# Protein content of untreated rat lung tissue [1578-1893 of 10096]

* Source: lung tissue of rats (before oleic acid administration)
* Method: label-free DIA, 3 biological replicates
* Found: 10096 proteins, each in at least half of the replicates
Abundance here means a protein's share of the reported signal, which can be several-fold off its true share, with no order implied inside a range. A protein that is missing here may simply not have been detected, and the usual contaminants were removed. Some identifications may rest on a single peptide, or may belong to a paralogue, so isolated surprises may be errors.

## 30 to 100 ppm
symbol	protein_id	protein_name
Abcc4	F1M3J4	ATP-binding cassette subfamily C member 4
Abce1	A0A8I6GEV9	ATP binding cassette subfamily E member 1
Abcf2	A0A0G2K762	ATP binding cassette subfamily F member 2
Abhd16a	Q6MG55	Phosphatidylserine lipase ABHD16A
Acot2	O55171	Acyl-coenzyme A thioesterase 2, mitochondrial
Acss1	D3ZZN3	Acetyl-coenzyme A synthetase
Actr10	A0A8I6GBD2	Actin related protein 10
Actr1b	F7F067	Actin related protein 1B
Acyp1	D4A6X4	Acylphosphatase
Ada	Q920P6	Adenosine deaminase
Adgre5	A0A0G2JSI4	Adhesion G protein-coupled receptor E5
Agpat3	G3V648	1-acylglycerol-3-phosphate O-acyltransferase 3
Aimp1	A0A8I6A263	Aminoacyl tRNA synthetase complex-interacting multifunctional protein 1
Akr1b10	Q6AY99	Aldo-keto reductase family 1, member B8
Akr7a2	Q8CG45	Aflatoxin B1 aldehyde reductase member 2
Aldh16a1	Q3T1L0	Aldehyde dehydrogenase family 16 member A1
Ank1	A0A8I5ZJ94	Ankyrin 1
Ankfy1	D4A1J6	Ankyrin repeat and FYVE domain containing 1
Ano6	A0A8I5ZRU7	Anoctamin
Aox3	Q5QE80	Aldehyde oxidase 3
Apoc2	G3V8D4	Apolipoprotein C-II
Arf1	P84079	ADP-ribosylation factor 1
Arhgap42	A0A8I6APV4	Rho GTPase activating protein 42
Atox1	Q9WUC4	Copper transport protein ATOX1
Atp6v0d1	F7FFW7	ATPase H+ transporting V0 subunit D1
Atp6v1e1	Q6PCU2	V-type proton ATPase subunit E 1
Atp6v1h	A0A8I5ZQ24	V-type proton ATPase subunit H
Babam1	Q5XIJ6	BRISC and BRCA1-A complex member 1
Bcar1	Q63767	Breast cancer anti-estrogen resistance protein 1
Bckdha	P11960	2-oxoisovalerate dehydrogenase subunit alpha, mitochondrial
Bckdhb	P35738	2-oxoisovalerate dehydrogenase subunit beta, mitochondrial
Cabin1	O88480	Calcineurin-binding protein cabin-1
Cbr1l3	A0A0G2JSW9	Carbonyl reductase (NADPH)
Cbx1	A0A8I5ZM96	Chromobox 1
Cd151	Q9QZA6	CD151 antigen
Cd68	A0A8I5ZPU9	Cd68 molecule
Cd9	P40241	CD9 antigen
Cdc37	Q63692	Hsp90 co-chaperone Cdc37
Cdc5l	O08837	Cell division cycle 5-like protein
Cdk6	F1MA87	Cyclin-dependent kinase 6
Cdkal1	F1LV76	tRNA-t(6)A37 methylthiotransferase
Celf2	Q792H5	CUGBP Elav-like family member 2
Cfdp1	Q75UQ2	Craniofacial development protein 1
Cgn	A0A8I6A4L9	Cingulin
Chp1	P61023	Calcineurin B homologous protein 1
Clec14a	Q642B4	C-type lectin domain containing 14A
Clint1	A0A8I5Y9G0	Clathrin interactor 1
Cmpk2	D3ZC63	Cytidine/uridine monophosphate kinase 2
Col14a1	D3ZZT9	Collagen type XIV alpha 1 chain
Col4a2	F1M6Q3	Collagen type IV alpha 2 chain
Colec12	Q4V885	Collectin-12
Cops3	Q68FW9	COP9 signalosome complex subunit 3
Cops5	F7EUU4	COP9 signalosome subunit 5
Coq9	Q68FT1	Ubiquinone biosynthesis protein COQ9, mitochondrial
Cpne3	D3ZLA3	Copine 3
Cpsf6	D3ZPL1	Cleavage and polyadenylation specificity factor subunit 6
Crtap	A0A096MK61	Cartilage associated protein
Csde1	P18395	Cold shock domain-containing protein E1
Csk	P32577	Tyrosine-protein kinase CSK
Csnk1a1	P97633	Casein kinase I isoform alpha
Ctbp2	Q9EQH5	C-terminal-binding protein 2
Cxadr	Q9R066	Coxsackievirus and adenovirus receptor homolog
Dbi	P11030	Acyl-CoA-binding protein
Ddc	P14173	Aromatic-L-amino-acid decarboxylase
Denr	D3ZU54	Density-regulated protein
Derl1	Q5RKH9	Derlin
Dhx9	A0A8I6ABZ7	RNA helicase
Diaph1	F1M775	Protein diaphanous homolog 1
Diaph2	A0A8I5ZLR9	Diaphanous-related formin 2
Dnaja4	Q4QR73	DnaJ (Hsp40) homolog, subfamily A, member 4
Dnm1l	O35303	Dynamin-1-like protein
Dnph1	O35820	5-hydroxymethyl-dUMP N-hydrolase
Duox1	Q8CIY2	Dual oxidase 1
Dynlrb1	P62628	Dynein light chain roadblock-type 1
Dynlt3	F7FAB7	Dynein light chain Tctex-type 3
Eci2	Q5XIC0	Enoyl-CoA delta isomerase 2
Ecm1	Q62894	Extracellular matrix protein 1
Eef1e1	B2RYN3	Eukaryotic translation elongation factor 1 epsilon 1
Eftud2	F1LM66	116 kDa U5 small nuclear ribonucleoprotein component
Eif3h	Q6P9U8	Eukaryotic translation initiation factor 3 subunit H
Eif3l	G3V7G9	Eukaryotic translation initiation factor 3 subunit L
Eif4g1	M0RD03	Eukaryotic translation initiation factor 4 gamma 1
Eif5b	B2GUV7	Eukaryotic translation initiation factor 5B
Eif6	Q3KRD8	Eukaryotic translation initiation factor 6
Elf1	G3V9V2	E74 like ETS transcription factor 1
Elmo2	G3V982	Engulfment and cell motility 2
Emc2	B0BNG0	ER membrane protein complex subunit 2
Engase	D4AE03	mannosyl-glycoprotein endo-beta-N-acetylglucosaminidase
Enoph1	Q5PPH0	Enolase-phosphatase E1
Ensa	P60841	Alpha-endosulfine
ENSRNOG00000067007	A0A8I5ZN75	Ubiquitin-conjugating enzyme E2 variant 1
ENSRNOG00000070329	A0A8I5ZWT7	Perilipin
Eps15	A0A8I5YC99	Epidermal growth factor receptor pathway substrate 15
Erbin	A0A8I6AE43	Erbb2 interacting protein
Esyt2	D3ZJ32	Extended synaptotagmin 2
Fah	P25093	Fumarylacetoacetase
Fam114a1	A0A8I5ZXD6	Family with sequence similarity 114, member A1
Fam210a	Q5XIJ4	Protein FAM210A
Farp1	F1LYQ8	FERM, ARHGEF and pleckstrin domain-containing protein 1
Fcgr3a	Q6XPU4	Low affinity immunoglobulin gamma Fc region receptor III-A
Fdps	P05369	Farnesyl pyrophosphate synthase
Fgl2	G3V7P2	Fibrinogen-like 2
Fkbp10	Q5U2V1	peptidylprolyl isomerase
Fkbp3	G3V6L9	peptidylprolyl isomerase
Fkbp4	Q9QVC8	Peptidyl-prolyl cis-trans isomerase FKBP4
Fubp3	G3V829	Far upstream element binding protein 3
Galk2	Q5XIG6	N-acetylgalactosamine kinase
Galm	Q66HG4	Galactose mutarotase
Gla	D3ZJF9	Alpha-galactosidase
Glo1	Q6P7Q4	Lactoylglutathione lyase
Gmppb	D4A746	GDP-mannose pyrophosphorylase B
Gmpr	Q9Z244	GMP reductase 1
Gna11	Q9JID2	Guanine nucleotide-binding protein subunit alpha-11
Gpc4	Q642B0	Glypican 4
Gpx7	D3ZQI1	Glutathione peroxidase
Gss	P46413	Glutathione synthetase
Gstk1	P24473	Glutathione S-transferase kappa 1
Gstm7	P08009	Glutathione S-transferase Mu 7
Hagh	O35952	Hydroxyacylglutathione hydrolase, mitochondrial
Has1	Q8CH93	hyaluronan synthase
Hcls1	F7F5Q9	Hematopoietic cell specific Lyn substrate 1
Hdac1	Q4QQW4	Histone deacetylase 1
Hdac7	Q99P96	Histone deacetylase 7
Hebp1	B4F7C7	Heme-binding protein 1
Hexb	Q6AXR4	Beta-hexosaminidase subunit beta
Hmbs	P19356	Porphobilinogen deaminase
Homer3	Q9Z2X5	Homer protein homolog 3
Hsdl2	Q4V8F9	Hydroxysteroid dehydrogenase-like protein 2
Hspa12a	D3ZC55	Heat shock protein family A (Hsp70) member 12A
Hyi	F1LZJ4	Putative hydroxypyruvate isomerase
Iars1	F1LS86	isoleucine--tRNA ligase
Iars2	A0A0G2K261	isoleucine--tRNA ligase
Ifi35	Q5M849	Interferon-induced protein 35
Ifi47	E9PU10	Interferon gamma inducible protein 47
Igf2r	G3V824	Insulin-like growth factor 2 receptor
Igfbp7	F1M9B2	Insulin-like growth factor binding protein 7
Impdh2	E9PU28	Inosine-5'-monophosphate dehydrogenase 2
Irf2bpl	Q5EIC4	Probable E3 ubiquitin-protein ligase IRF2BPL
Kdsr	A0A8I6AMK1	3-dehydrosphinganine reductase
Lancl1	Q9QX69	Glutathione S-transferase LANCL1
Lbr	O08984	Delta(14)-sterol reductase LBR
Limd1	B5DEH0	LIM domain-containing protein 1
Lrp5	A0A8I6G721	Low-density lipoprotein receptor-related protein
Lrpprc	Q5SGE0	Leucine-rich PPR motif-containing protein, mitochondrial
Lsp1	A0A8I5ZYW3	Lymphocyte-specific protein 1
Ltbp4	D4A917	Latent transforming growth factor beta binding protein 4
Magoh	Q27W02	Protein mago nashi homolog
Man2b1	F7FG85	Alpha-mannosidase
Map2	P15146	Microtubule-associated protein 2
Mapk8ip3	E9PSK7	C-Jun-amino-terminal kinase-interacting protein 3
Mapre2	Q3B8Q0	Microtubule-associated protein RP/EB family member 2
Mast4	A0A8I6AUJ4	non-specific serine/threonine protein kinase
Mat2a	P18298	S-adenosylmethionine synthase isoform type-2
Mccc1	Q5I0C3	Methylcrotonoyl-CoA carboxylase subunit alpha, mitochondrial
Mcts1	Q4G009	Malignant T-cell-amplified sequence 1
Mcu	A0A0G2K059	Calcium uniporter protein
Me2	D3ZJH9	Malic enzyme
Mgst3	D4ADS4	Microsomal glutathione S-transferase 3
Micos10	B2RYW8	MICOS complex subunit Mic10
Micos13	M0R719	MICOS complex subunit MIC13
Mien1	D3ZSU7	Migration and invasion enhancer 1
Mlec	Q5FVQ4	Malectin
Mospd2	A0A0G2K8D1	Motile sperm domain containing 2
Mt-nd1	P03889	NADH-ubiquinone oxidoreductase chain 1
Mtch1	B0BN30	Mitochondrial carrier 1
Mtmr10	G3V810	Myotubularin related protein 10
Mybpc3	P56741	Myosin-binding protein C, cardiac-type
Mycbp	A0A8I5ZT87	Myc binding protein
Myef2	A0A0G2K402	Myelin expression factor 2
Myo6	A0A8I6ACM8	Unconventional myosin-VI
Myom2	G3V7K1	Myomesin 2
Naaa	Q5KTC7	N-acylethanolamine-hydrolyzing acid amidase
Ncald	Q5PQN0	Neurocalcin-delta
Ndufa10	Q561S0	NADH dehydrogenase [ubiquinone] 1 alpha subcomplex subunit 10, mitochondrial
Ndufa6	D4A3V2	NADH dehydrogenase [ubiquinone] 1 alpha subcomplex subunit 6
Necap2	Q6P756	Adaptin ear-binding coat-associated protein 2
Nfkb2	A0A8I6G6F3	Nuclear factor kappa B subunit 2
Nid1	P08460	Nidogen-1
Nln	P42676	Neurolysin, mitochondrial
Nme3	G3V816	Nucleoside diphosphate kinase
Nomo1	A0A8I5ZY21	Nodal modulator 1
Nt5c2	D3ZMY7	Cytosolic purine 5'-nucleotidase
Nudt2	Q6PEC0	Bis(5'-nucleosyl)-tetraphosphatase [asymmetrical]
Nudt21	Q4KM65	Cleavage and polyadenylation specificity factor subunit 5
Nudt5	Q6AY63	ADP-sugar pyrophosphatase
Numa1	F1LW91	Nuclear mitotic apparatus protein 1
O55006	O55006	Protein RoBo-1
Obsl1	D3ZZ80	Obscurin-like protein 1
Orm1	P02764	Alpha-1-acid glycoprotein
Osbp	D4A9D8	Oxysterol-binding protein
Osbpl9	F1LRE5	Oxysterol-binding protein
Paip1	A0A0G2JVP5	Poly(A) binding protein interacting protein 1
Pald1	D3ZCT5	Paladin
Papss1	A0A0G2K0L0	3'-phosphoadenosine 5'-phosphosulfate synthase 1
Parp14	F1LZ05	Poly [ADP-ribose] polymerase
Pbdc1	A0A8I6GM43	Polysaccharide biosynthesis domain containing 1
Pcbp2	Q6AYU2	Poly(rC) binding protein 2
Pcca	P14882	Propionyl-CoA carboxylase alpha chain, mitochondrial
Pcna	P04961	Proliferating cell nuclear antigen
Pcyt1a	P19836	Choline-phosphate cytidylyltransferase A
Pdcd2l	D3ZSC2	Programmed cell death 2-like
Pdlim2	Q6AYD6	PDZ and LIM domain protein 2
Pdxdc1	A0A0G2K8S0	Pyridoxal-dependent decarboxylase domain containing 1
Pfas	D4AB17	phosphoribosylformylglycinamidine synthase
Pfdn1	D3ZX38	Prefoldin subunit 1
Pfdn5	F7FF81	Prefoldin subunit 5
Pgm2l1	D3Z955	Phosphoglucomutase 2-like 1
Pigr	P15083	Polymeric immunoglobulin receptor
Pitpnb	P53812	Phosphatidylinositol transfer protein beta isoform
Plaa	P54319	Phospholipase A-2-activating protein
Plcb1	P10687	1-phosphatidylinositol 4,5-bisphosphate phosphodiesterase beta-1
Plod3	Q5U367	Multifunctional procollagen lysine hydroxylase and glycosyltransferase LH3
Plpbp	D3ZCA0	Pyridoxal phosphate homeostasis protein
Ppa2	D4A830	inorganic diphosphatase
Ppfibp1	A0A8I6ANB2	PPFIA binding protein 1
Ppp1r37	B2RYF1	Protein phosphatase 1 regulatory subunit 37
Ppp2r2a	P36876	Serine/threonine-protein phosphatase 2A 55 kDa regulatory subunit B alpha isoform
Ppp2r5a	D3ZDI7	Serine/threonine-protein phosphatase 2A 56 kDa regulatory subunit
Ppp6c	Q64620	Serine/threonine-protein phosphatase 6 catalytic subunit
Ppp6r3	D3ZBT9	Protein phosphatase 6, regulatory subunit 3
Prkaa1	P54645	5'-AMP-activated protein kinase catalytic subunit alpha-1
Prkcd	P09215	Protein kinase C delta type
Prkci	F1M7Y5	Protein kinase C iota type
Prkg1	A0A8I6ATM1	cGMP-dependent protein kinase
Prmt5	D4A0E8	Protein arginine N-methyltransferase 5
Prrc1	Q3T1I4	Protein PRRC1
Psmd9	Q9WTV5	26S proteasome non-ATPase regulatory subunit 9
Ptgfrn	Q62786	Prostaglandin F2 receptor negative regulator
Ptgs1	Q63921	Prostaglandin G/H synthase 1
Ptpn1	P20417	Tyrosine-protein phosphatase non-receptor type 1
Ptpn12	G3V7Q4	Tyrosine-protein phosphatase non-receptor type 12
Ptpra	Q03348	Receptor-type tyrosine-protein phosphatase alpha
Ptprf	Q64604	Receptor-type tyrosine-protein phosphatase F
Puf60	Q9WV25	Poly(U)-binding-splicing factor PUF60
Pycr3	Q5PQJ6	Pyrroline-5-carboxylate reductase 3
Rab23	D3ZRM5	RAB23, member RAS oncogene family
Rab27b	Q99P74	Ras-related protein Rab-27B
Rad23a	F7FJT3	UV excision repair protein RAD23
Ralbp1	Q62796	RalA-binding protein 1
Ran	P62828	GTP-binding nuclear protein Ran
Rcn1	D3ZUB0	Reticulocalbin 1
Reck	A0A0G2JZ40	Reversion-inducing-cysteine-rich protein with kazal motifs
Rela	A0A8I6A5H5	RELA proto-oncogene, NF-kB subunit
Rhob	P62747	Rho-related GTP-binding protein RhoB
Rig1	D4ADT5	RNA helicase
Rprd1b	B5DEK0	Regulation of nuclear pre-mRNA domain-containing protein
Rps6ka1	Q63531	Ribosomal protein S6 kinase alpha-1
Rtkn	Q6V7V2	Rhotekin
Sap18	G3V7F6	Histone deacetylase complex subunit SAP18
Scamp1	P56603	Secretory carrier-associated membrane protein 1
Scfd1	Q62991	Sec1 family domain-containing protein 1
Sec11c	Q9WTR7	Signal peptidase complex catalytic subunit SEC11C
Serpina3m	Q63556	Serine protease inhibitor A3M
Serpina3n	P09006	Serine protease inhibitor A3N
Sf3a1	D3ZQM0	Splicing factor 3A subunit 1
Sf3a3	Q4KLI7	Splicing factor 3a, subunit 3
Sfxn1	Q63965	Sideroflexin-1
Sh3glb2	Q5PPJ9	Endophilin-B2
Sigmar1	Q9R0C9	Sigma non-opioid intracellular receptor 1
Skic8	Q4V7A0	Superkiller complex protein 8
Slc25a10	O89035	Mitochondrial dicarboxylate carrier
Slc25a13	F1LZW6	Electrogenic aspartate/glutamate antiporter SLC25A13, mitochondrial
Slc34a2	Q9JJ09	Sodium-dependent phosphate transport protein 2B
Slc39a4	A0JPN2	Zinc transporter ZIP4
Slc3a2	Q794F9	Amino acid transporter heavy chain SLC3A2
Slc44a1	Q8VII6	Choline transporter-like protein 1
Slmap	P0C219	Sarcolemmal membrane-associated protein
Smap2	A0A8J8XM71	Small ArfGAP2
Smarcc2	A0A8I6A5E1	SWI/SNF related, matrix associated, actin dependent regulator of chromatin, subfamily c, member 2
Smu1	Q99M63	WD40 repeat-containing protein SMU1
Snrnp200	F1LNJ2	U5 small nuclear ribonucleoprotein 200 kDa helicase
Snrnp40	D4A944	Small nuclear ribonucleoprotein U5 subunit 40
Snrpa1	D3ZZR5	Small nuclear ribonucleoprotein polypeptide A'
Snrpb2	B5DEQ4	Small nuclear ribonucleoprotein polypeptide B2
Snx27	Q8K4V4	Sorting nexin-27
Snx4	E9PU13	Sorting nexin 4
Spag9	A0A8I6B3N0	Sperm associated antigen 9
Spr	P18297	Sepiapterin reductase
Srsf10	A0A8J8XB26	Serine and arginine rich splicing factor 10
Srsf4	G3V798	Serine and arginine rich splicing factor 4
Ssh1	A0A8I6B0P9	protein-serine/threonine phosphatase
Stk4	A0A8I6A0F8	Serine/threonine-protein kinase 4
Stmn2	P21818	Stathmin-2
Strn	P70483	Striatin
Stx4	Q08850	Syntaxin-4
Stxbp3	Q99PV2	Syntaxin binding protein 3
Sun2	A0A8I6AC00	Sad1 and UNC84 domain containing 2
Syne1	A0A8I5ZJB9	Spectrin repeat containing nuclear envelope protein 1
Synm	G3V9G5	Synemin
Tap2	P36372	Antigen peptide transporter 2
Tead3	F7EPU7	Transcriptional enhancer factor TEF-5
Tmtc3	D3ZUJ8	dolichyl-phosphate-mannose--protein mannosyltransferase
Tmx4	G3V912	Thioredoxin-related transmembrane protein 4
Tomm70	Q75Q39	Mitochondrial import receptor subunit TOM70
Tpm2	P58775	Tropomyosin beta chain
Tpp1	Q9EQV6	Tripeptidyl-peptidase 1
Tpp2	Q64560	Tripeptidyl-peptidase 2
Trim21	D4ACF2	RING-type E3 ubiquitin transferase
Ttll12	D4A1Q9	Tubulin tyrosine ligase like 12
U2af1	Q3KR55	U2 small nuclear RNA auxiliary factor 1
Uap1	D3ZF39	UDP-N-acetylglucosamine pyrophosphorylase 1
Ubap2l	A0A8I6ACU2	Ubiquitin associated protein 2-like
Ube2z	Q3B7D1	Ubiquitin-conjugating enzyme E2 Z
Ubxn11	Q8R512	UBX domain-containing protein 11
Uck2	Q9QYG8	Uridine-cytidine kinase 2
Usp7	Q4VSI4	Ubiquitin carboxyl-terminal hydrolase 7
Vipr1	P30083	Vasoactive intestinal polypeptide receptor 1
Vnn1	Q4KLZ0	Pantetheinase
Vps45	O08700	Vacuolar protein sorting-associated protein 45
Vwf	Q62935	von Willebrand factor
Wdr47	G3V9M3	WD repeat domain 47
Wipf1	Q6IN36	WAS/WASL-interacting protein family member 1
Wnk1	Q9JIH7	Serine/threonine-protein kinase WNK1
Xpo7	A0A0G2JWA3	Exportin 7
Ykt6	Q5EGY4	Synaptobrevin homolog YKT6
Zmpste24	D4A5K6	CAAX prenyl protease